Title: NADPH-dependent diflavin oxidoreductase 1 (TAH18), Saccharomyces cerevisiae

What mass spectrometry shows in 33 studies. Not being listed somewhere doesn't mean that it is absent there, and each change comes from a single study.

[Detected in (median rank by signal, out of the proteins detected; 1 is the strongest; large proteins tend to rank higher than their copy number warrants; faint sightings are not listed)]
- cultured cells [rank 2200 of 3700 (31 studies, middle half 1900 to 2400)]

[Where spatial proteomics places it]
- mitochondrion [yeast cells]

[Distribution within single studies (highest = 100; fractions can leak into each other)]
- fractions of cultured cells: cytosol 100, 78,000 g pellet 44, 24,000 g pellet 40, 12,000 g pellet 30, down to 3,000 g pellet 18

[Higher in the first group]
- 2 h recovery vs YPE growth, wild type — Saccharomyces cerevisiae cells — 1.8x (n=3)

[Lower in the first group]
- nitrogen limitation (C/N 30) vs carbon limitation — Saccharomyces cerevisiae chemostat cultures at dilution rate 0.2 per hour — 1.5x (n=2)
- nitrogen limitation (C/N 50) vs carbon limitation — Saccharomyces cerevisiae chemostat cultures at dilution rate 0.2 per hour — 1.7x (n=2)

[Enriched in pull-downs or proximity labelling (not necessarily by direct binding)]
- microcystin-LR beads (exponentially growing cells) vs empty beads — pull-downs from Saccharomyces cerevisiae cell lysates — 2.6x (n=3)